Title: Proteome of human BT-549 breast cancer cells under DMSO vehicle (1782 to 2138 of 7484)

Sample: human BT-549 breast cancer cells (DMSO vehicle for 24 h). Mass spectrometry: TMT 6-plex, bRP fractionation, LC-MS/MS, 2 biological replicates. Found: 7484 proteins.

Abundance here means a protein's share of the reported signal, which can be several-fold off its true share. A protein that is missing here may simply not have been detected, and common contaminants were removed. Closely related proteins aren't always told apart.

TTC4: 0.016%; ELP3: 0.016%; HIBCH: 0.016%; SEMA3C: 0.016%; GAK: 0.016%; LAS1L: 0.016%; QRSL1: 0.015%; CA4: 0.015%; PPIL4: 0.015%; RNF213: 0.015%; FNDC3B: 0.015%; PDCD6: 0.015%; PRRC1: 0.015%; POLD1: 0.015%; WAPL: 0.015%; PGAM5: 0.015%.
NCLN: 0.015%; UTP14A: 0.015%; REPS1: 0.015%; DLG1: 0.015%; CCDC9: 0.015%; EIF4E: 0.015%; CRYZ: 0.015%; OGT: 0.015%; PRKAA1: 0.015%; ERGIC3: 0.015%; PPP2R1B: 0.015%; LAMP2: 0.015%; CTCF: 0.015%; PCBP1: 0.015%; VPS26A: 0.015%; TUBGCP3: 0.015%.
NSRP1: 0.015%; SORD: 0.015%; BCAP29: 0.015%; RFC5: 0.015%; DCTN3: 0.015%; FKBP8: 0.015%; CLU: 0.015%; OFD1: 0.015%; ARPC5L: 0.015%; FBN1: 0.015%; DHX16: 0.015%; TSFM: 0.015%; SAP18: 0.015%; RPS24: 0.015%; ASMTL: 0.015%; ERI1: 0.015%.
SH3GLB2: 0.015%; IFNGR1: 0.015%; HCCS: 0.015%; MED1: 0.015%; UQCRFS1: 0.015%; DNAJC1: 0.015%; METAP1: 0.015%; CFL2: 0.015%; OGFR: 0.015%; VAV2: 0.015%; IDH3B: 0.015%; MRM3: 0.015%; WASF2: 0.015%; IFT81: 0.015%; MYG1: 0.015%; MRPS9: 0.015%.
DVL2: 0.015%; S100A10: 0.015%; XRCC1: 0.015%; KIF3A: 0.015%; RIF1: 0.015%; COG1: 0.015%; TRA2B: 0.015%; MAPK7: 0.015%; RPS20: 0.015%; BIRC6: 0.015%; MRPS5: 0.015%; SEC24D: 0.015%; TTLL12: 0.015%; RBM3: 0.015%; YES1: 0.015%; BICC1: 0.015%.
PTPRS: 0.015%; CDK4: 0.015%; WDR11: 0.015%; UBQLN2: 0.015%; PHGDH: 0.015%; BAG2: 0.015%; OGFOD1: 0.015%; BPTF: 0.015%; CERT1: 0.015%; PHF14: 0.015%; NAA25: 0.015%; EHMT2: 0.015%; WTAP: 0.015%; TRIR: 0.015%; DNAJC10: 0.015%; PIR: 0.015%.
CDK12: 0.015%; RHOA: 0.015%; RHOC: 0.015%; SRSF2: 0.015%; PAK1: 0.015%; SUMO1: 0.015%; PPP3R1: 0.015%; LLGL1: 0.015%; EXOC3: 0.015%; NR3C1: 0.015%; HTRA1: 0.015%; STAM: 0.015%; NFKB1: 0.015%; BAZ1A: 0.015%; CDK5RAP2: 0.015%; RAB18: 0.015%.
CRIP2: 0.015%; FSTL1: 0.015%; YTHDC2: 0.015%; NAA50: 0.015%; HEXIM1: 0.015%; PPP1R8: 0.015%; WDR26: 0.015%; CAPN7: 0.015%; PSMB4: 0.015%; NFKB2: 0.015%; NDUFB10: 0.015%; PI4K2A: 0.015%; NFATC4: 0.015%; PALS2: 0.015%; ZMAT2: 0.015%; NT5E: 0.015%.
PSMB2: 0.015%; PCYOX1: 0.015%; RPS23: 0.015%; TRAPPC12: 0.015%; POGZ: 0.015%; KIAA1217: 0.014%; CHD8: 0.014%; STK4: 0.014%; UBASH3B: 0.014%; DHX38: 0.014%; GSTK1: 0.014%; PGRMC1: 0.014%; TXNDC12: 0.014%; GNB4: 0.014%; UPF3B: 0.014%; POLR1A: 0.014%.
SHTN1: 0.014%; ZMYM3: 0.014%; PITHD1: 0.014%; SNX3: 0.014%; PIK3R1: 0.014%; CDKN2C: 0.014%; PPP4R3A: 0.014%; WDR70: 0.014%; PTPN12: 0.014%; NT5DC2: 0.014%; SERPINB6: 0.014%; SPDL1: 0.014%; GGCT: 0.014%; PTPRA: 0.014%; TUT4: 0.014%; FANCI: 0.014%.
CAMSAP1: 0.014%; RSU1: 0.014%; MGAT1: 0.014%; AKR7A2: 0.014%; CSRP1: 0.014%; STX12: 0.014%; BCAR3: 0.014%; MOGS: 0.014%; TEX10: 0.014%; ME1: 0.014%; MAP2K1: 0.014%; TBL3: 0.014%; PPP6R3: 0.014%; ERI3: 0.014%; RPL31: 0.014%; EDIL3: 0.014%.
BOD1L1: 0.014%; ARMC9: 0.014%; NDUFS3: 0.014%; MAP2: 0.014%; ZPR1: 0.014%; EIF1AX: 0.014%; RPL22: 0.014%; NDUFV2: 0.014%; SNTB2: 0.014%; MID1: 0.014%; USP10: 0.014%; INPPL1: 0.014%; RIPK1: 0.014%; EEF1E1: 0.014%; ISYNA1: 0.014%; ANTXR1: 0.014%.
TFIP11: 0.014%; PIGT: 0.014%; CWF19L1: 0.014%; ANKLE2: 0.014%; POLR3A: 0.014%; H1-0: 0.014%; P3H3: 0.014%; RABGEF1: 0.014%; YTHDC1: 0.014%; XPC: 0.014%; SFXN1: 0.014%; JPT2: 0.014%; QRICH1: 0.014%; NDUFAF2: 0.014%; PRKRA: 0.014%; SNAP29: 0.014%.
ZNF598: 0.014%; SNX27: 0.014%; IVD: 0.014%; TRIM32: 0.014%; UBE2K: 0.014%; SIPA1L1: 0.014%; BTF3: 0.014%; ZRANB2: 0.014%; ANP32A: 0.014%; ARHGEF1: 0.014%; IWS1: 0.014%; EARS2: 0.014%; DTX3L: 0.014%; ZNF280C: 0.014%; TUT7: 0.014%; RBM6: 0.014%.
ARHGEF7: 0.014%; KNTC1: 0.014%; THUMPD3: 0.014%; RCN2: 0.014%; RRAGC: 0.014%; TLE4: 0.014%; SPTLC1: 0.014%; PAM: 0.014%; DLGAP4: 0.014%; NF1: 0.014%; CTSL: 0.014%; ITGA3: 0.014%; BROX: 0.014%; PHF6: 0.014%; RSF1: 0.014%; GNL2: 0.014%.
CCDC22: 0.014%; PYCR2: 0.014%; ECHDC1: 0.014%; PDPR: 0.014%; XRN1: 0.014%; EMC2: 0.014%; WDR75: 0.014%; LDLR: 0.013%; ZNF622: 0.013%; ZMYM2: 0.013%; UBE2N: 0.013%; ACAD11: 0.013%; PAK1IP1: 0.013%; NRP2: 0.013%; POLDIP2: 0.013%; KIF2C: 0.013%.
DNAJA3: 0.013%; MTHFD2: 0.013%; YTHDF2: 0.013%; BCL10: 0.013%; KIDINS220: 0.013%; OXR1: 0.013%; SPTLC2: 0.013%; SHC1: 0.013%; DBT: 0.013%; VAPB: 0.013%; NMI: 0.013%; DHCR24: 0.013%; FECH: 0.013%; ZC2HC1A: 0.013%; RPL37: 0.013%; IFT74: 0.013%.
NT5DC1: 0.013%; DHTKD1: 0.013%; RAP1A: 0.013%; MRPS15: 0.013%; UTP15: 0.013%; CBR3: 0.013%; ZDHHC5: 0.013%; MAP4K5: 0.013%; FLRT3: 0.013%; TM9SF4: 0.013%; GSTM4: 0.013%; POGLUT2: 0.013%; RDH11: 0.013%; DNAJB11: 0.013%; VPS35L: 0.013%; PIGS: 0.013%.
HMGCL: 0.013%; PTK2B: 0.013%; DNPEP: 0.013%; ATG3: 0.013%; PPP6C: 0.013%; NCSTN: 0.013%; ZC3H14: 0.013%; MRPL3: 0.013%; HNRNPLL: 0.013%; RABGAP1L: 0.013%; S100A6: 0.013%; SRSF11: 0.013%; FLOT1: 0.013%; FSD1: 0.013%; PMVK: 0.013%; GALK1: 0.013%.
PCNP: 0.013%; RANBP3: 0.013%; MATN2: 0.013%; TUBG1: 0.013%; PPAT: 0.013%; ILKAP: 0.013%; NSD3: 0.013%; UBLCP1: 0.013%; DHX8: 0.013%; VTA1: 0.013%; MXRA5: 0.013%; MRPL37: 0.013%; UBXN1: 0.013%; SEH1L: 0.013%; PARP14: 0.013%; CKAP2: 0.013%.
MTPAP: 0.013%; MRPL1: 0.013%; PIK3R4: 0.013%; SCD: 0.013%; ILVBL: 0.013%; CDKN2AIP: 0.013%; SKIC8: 0.013%; GTF3C4: 0.013%; ACSS2: 0.013%; MCTS1: 0.013%; DUS3L: 0.013%; DDX54: 0.013%; MCAM: 0.013%; WDR46: 0.013%; C1QBP: 0.013%; NOP16: 0.013%.
AFF4: 0.013%; LARS2: 0.013%; BLVRB: 0.013%; PSMD9: 0.013%; NOC2L: 0.013%; INTS13: 0.013%; MARK2: 0.013%; TBRG4: 0.013%; TGFBR2: 0.013%; STRN3: 0.013%; RIOX1: 0.013%; GYG1: 0.013%; DRG2: 0.013%; GCDH: 0.013%; OTUB1: 0.013%; SLIT3: 0.013%.
TRAPPC8: 0.013%; MTCH2: 0.013%; RPS15: 0.013%; AKAP8: 0.013%; TRIP6: 0.013%.